**Protein content of mouse bone marrow-derived macrophages differentiated with M-CSF (1 to 205 of 3488)**

Bone marrow cells from female BALB/c mice were grown for eight days with macrophage colony-stimulating factor (M-CSF) to give bone marrow-derived macrophages. The cells were then cultured for 24 h with or without recombinant Ssa1 and lysed for whole-cell proteomics, and both conditions are pooled here. Ssa1 is a Hsp70-family chaperone that Candida albicans releases more of under low oxygen.

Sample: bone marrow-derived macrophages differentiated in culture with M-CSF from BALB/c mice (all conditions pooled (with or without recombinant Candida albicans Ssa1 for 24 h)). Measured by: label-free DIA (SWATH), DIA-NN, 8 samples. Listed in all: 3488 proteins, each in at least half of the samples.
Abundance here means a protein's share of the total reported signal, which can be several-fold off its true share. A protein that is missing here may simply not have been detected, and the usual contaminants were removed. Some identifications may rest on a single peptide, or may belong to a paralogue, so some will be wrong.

| rank | gene name | abundance (%) |
| --- | --- | --- |
| 1 | Actb/Actg1 | 3.3 |
| 2 | H2ax | 1.8 |
| 3 | H4c1 | 1.8 |
| 4 | H2bc18 | 1.1 |
| 5 | Vim | 1.1 |
| 6 | H1-2 | 0.94 |
| 7 | Prdx1 | 0.77 |
| 8 | H3c1/H3c2 | 0.72 |
| 9 | H2ac20/Hist2h2aa1 | 0.72 |
| 10 | Gapdh | 0.61 |
| 11 | Tuba4a | 0.61 |
| 12 | Ckb | 0.56 |
| 13 | Pkm | 0.55 |
| 14 | Tpm3 | 0.54 |
| 15 | Aldoa | 0.54 |
| 16 | Lgals3 | 0.5 |
| 17 | Lyz2 | 0.5 |
| 18 | Tuba1c | 0.48 |
| 19 | Tubb4b | 0.47 |
| 20 | Ppia | 0.45 |
| 21 | Anpep | 0.42 |
| 22 | Pfn1 | 0.41 |
| 23 | H1-4 | 0.4 |
| 24 | Hspa8 | 0.39 |
| 25 | Cfl1 | 0.39 |
| 26 | Vat1 | 0.38 |
| 27 | Msn | 0.38 |
| 28 | Hsp90b1 | 0.37 |
| 29 | Rps19 | 0.37 |
| 30 | Arhgdia | 0.37 |
| 31 | Ctsb | 0.35 |
| 32 | Ctsd | 0.35 |
| 33 | Eef1a1 | 0.35 |
| 34 | Fabp5 | 0.34 |
| 35 | Tubb5 | 0.34 |
| 36 | Grn | 0.34 |
| 37 | Ldha | 0.33 |
| 38 | Pgam1 | 0.33 |
| 39 | Mif | 0.33 |
| 40 | H2-D1 | 0.33 |
| 41 | Hsp90ab1 | 0.33 |
| 42 | Lcp1 | 0.32 |
| 43 | Slc25a3 | 0.31 |
| 44 | B2m | 0.31 |
| 45 | Ctss | 0.3 |
| 46 | Atp5f1b | 0.3 |
| 47 | Copa | 0.29 |
| 48 | Sh3bgrl3 | 0.29 |
| 49 | H1-5 | 0.28 |
| 50 | Capg | 0.28 |
| 51 | Gpnmb | 0.27 |
| 52 | Rtn4 | 0.27 |
| 53 | Eno1 | 0.27 |
| 54 | Abcb6 | 0.26 |
| 55 | Eif4a1 | 0.26 |
| 56 | Efhd2 | 0.26 |
| 57 | Atp6v1a | 0.26 |
| 58 | Psap | 0.25 |
| 59 | Anxa1 | 0.25 |
| 60 | Capza2 | 0.25 |
| 61 | Ywhaz | 0.25 |
| 62 | Eef2 | 0.24 |
| 63 | Vdac2 | 0.24 |
| 64 | Cd68 | 0.23 |
| 65 | Anxa2 | 0.23 |
| 66 | Gusb | 0.23 |
| 67 | Esd | 0.22 |
| 68 | Myl6 | 0.22 |
| 69 | Akr1a1 | 0.21 |
| 70 | Gnai2 | 0.21 |
| 71 | Pgk1 | 0.21 |
| 72 | Myh9 | 0.21 |
| 73 | Pgd | 0.21 |
| 74 | Aldh2 | 0.2 |
| 75 | Hexb | 0.2 |
| 76 | Ecpas | 0.2 |
| 77 | Rps27a | 0.2 |
| 78 | Atp5f1a | 0.19 |
| 79 | Hk3 | 0.19 |
| 80 | Tagln2 | 0.19 |
| 81 | Hmox1 | 0.19 |
| 82 | Cndp2 | 0.19 |
| 83 | Gfap | 0.19 |
| 84 | Lgals1 | 0.19 |
| 85 | Anxa5 | 0.19 |
| 86 | Ywhag | 0.18 |
| 87 | Tkt | 0.18 |
| 88 | Prg2 | 0.18 |
| 89 | Ckm | 0.18 |
| 90 | Pdia3 | 0.18 |
| 91 | Mdh2 | 0.17 |
| 92 | Hspa5 | 0.17 |
| 93 | Rhoa | 0.17 |
| 94 | Creg1 | 0.17 |
| 95 | Hexa | 0.16 |
| 96 | Arpc5 | 0.16 |
| 97 | Actr3 | 0.16 |
| 98 | Ctsa | 0.16 |
| 99 | Prdx5 | 0.16 |
| 100 | Taldo1 | 0.16 |
| 101 | Clic1 | 0.16 |
| 102 | Arpc2 | 0.16 |
| 103 | Rpl18 | 0.16 |
| 104 | Rplp1 | 0.15 |
| 105 | Rap1b | 0.15 |
| 106 | Rnh1 | 0.15 |
| 107 | Lmna | 0.15 |
| 108 | Nme2 | 0.15 |
| 109 | Cltc | 0.15 |
| 110 | Uap1l1 | 0.14 |
| 111 | Cd44 | 0.14 |
| 112 | Ppp1r14b | 0.14 |
| 113 | Wdr1 | 0.14 |
| 114 | Ftl1 | 0.14 |
| 115 | Coro1a | 0.14 |
| 116 | Cap1 | 0.14 |
| 117 | Rpsa | 0.14 |
| 118 | Rpl13 | 0.14 |
| 119 | Myl12b | 0.14 |
| 120 | Arf1 | 0.13 |
| 121 | Samhd1 | 0.13 |
| 122 | Alox5ap | 0.13 |
| 123 | Atp6v1b2 | 0.13 |
| 124 | Gdi2 | 0.13 |
| 125 | Ifitm3 | 0.13 |
| 126 | Sod1 | 0.13 |
| 127 | Pnp | 0.13 |
| 128 | Ctsz | 0.13 |
| 129 | Actr2 | 0.13 |
| 130 | Idh1 | 0.13 |
| 131 | Cox5a | 0.13 |
| 132 | Trap1 | 0.13 |
| 133 | Tpi1 | 0.13 |
| 134 | Anxa4 | 0.12 |
| 135 | Cotl1 | 0.12 |
| 136 | Dpysl2 | 0.12 |
| 137 | Flna | 0.12 |
| 138 | Calr | 0.12 |
| 139 | Itgb2 | 0.12 |
| 140 | Actn4 | 0.12 |
| 141 | Hsp90aa1 | 0.12 |
| 142 | Atp1a1 | 0.12 |
| 143 | Srsf6 | 0.12 |
| 144 | Atp5po | 0.12 |
| 145 | Rpl6 | 0.11 |
| 146 | Vdac1 | 0.11 |
| 147 | Ppib | 0.11 |
| 148 | Vwa5a | 0.11 |
| 149 | Iqgap1 | 0.11 |
| 150 | Rps25 | 0.11 |
| 151 | Lasp1 | 0.11 |
| 152 | Fcer1g | 0.11 |
| 153 | Akr1e2 | 0.11 |
| 154 | H2-L | 0.11 |
| 155 | Appl1 | 0.11 |
| 156 | H2-K1 | 0.11 |
| 157 | Npm1 | 0.1 |
| 158 | Ptma | 0.1 |
| 159 | Cdc42 | 0.1 |
| 160 | Lgals3bp | 0.1 |
| 161 | Cox4i1 | 0.1 |
| 162 | Phb2 | 0.1 |
| 163 | Hnrnpk | 0.1 |
| 164 | Rpl7 | 0.1 |
| 165 | Blvra | 0.1 |
| 166 | Gna13 | 0.099 |
| 167 | Rac2 | 0.099 |
| 168 | Rab7a | 0.098 |
| 169 | Slc25a5 | 0.098 |
| 170 | Hnrnpu | 0.097 |
| 171 | Rab15 | 0.097 |
| 172 | S100a4 | 0.097 |
| 173 | Acadl | 0.096 |
| 174 | Blvrb | 0.096 |
| 175 | Gstm1 | 0.096 |
| 176 | Tapbp | 0.095 |
| 177 | Rpl30 | 0.094 |
| 178 | Srsf3 | 0.094 |
| 179 | Gsn | 0.094 |
| 180 | Rpl35a | 0.093 |
| 181 | Ptges3 | 0.093 |
| 182 | Gnb2 | 0.093 |
| 183 | Cct8 | 0.093 |
| 184 | Coro1c | 0.092 |
| 185 | Akr1b1 | 0.092 |
| 186 | Rpl14 | 0.092 |
| 187 | Macroh2a1 | 0.09 |
| 188 | Gns | 0.09 |
| 189 | Tln1 | 0.089 |
| 190 | Rab11b | 0.089 |
| 191 | Hcls1 | 0.089 |
| 192 | Rack1 | 0.089 |
| 193 | Atp6v1e1 | 0.089 |
| 194 | Hint1 | 0.089 |
| 195 | Rpl10a | 0.089 |
| 196 | G6pdx | 0.088 |
| 197 | Smarcc2 | 0.088 |
| 198 | Hnrnpa2b1 | 0.088 |
| 199 | Rps2 | 0.086 |
| 200 | Arpc3 | 0.086 |
| 201 | Atp5mf | 0.086 |
| 202 | Prdx4 | 0.086 |
| 203 | Arpc4 | 0.085 |
| 204 | Rpl13a | 0.085 |
| 205 | P4hb | 0.085 |

Besides histones, cytoplasmic actin, vimentin, tubulins and glycolytic enzymes, the upper ranks hold typical macrophage proteins: lysozyme C-2, galectin-3, progranulin, aminopeptidase N and the lysosomal cathepsins B, D and S. MHC class I (the H-2D chain of the BALB/c haplotype) ranks high together with beta-2-microglobulin. Actin isoforms share most of their peptides, so the split of signal among them is uncertain. The runs come from three independent cell preparations, each measured repeatedly, so they are not all independent biological replicates.